Title: Xenopus tropicalis ctnna1 (Catenin alpha-1) [F7DHT4]

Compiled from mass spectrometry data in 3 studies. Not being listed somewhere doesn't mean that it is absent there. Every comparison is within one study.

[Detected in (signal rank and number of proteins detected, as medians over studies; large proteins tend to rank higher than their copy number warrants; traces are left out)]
- embryo: rank 260 of 1900 (1 study)
- toe tip: rank 500 of 2300 (1 study)
- back skin: rank 580 of 2100 (1 study)
- toe tip with claw: rank 600 of 2100 (1 study)

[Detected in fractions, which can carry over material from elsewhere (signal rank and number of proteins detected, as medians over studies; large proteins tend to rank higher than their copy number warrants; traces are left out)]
- skin, stratum corneum: rank 120 of 1200 (1 study)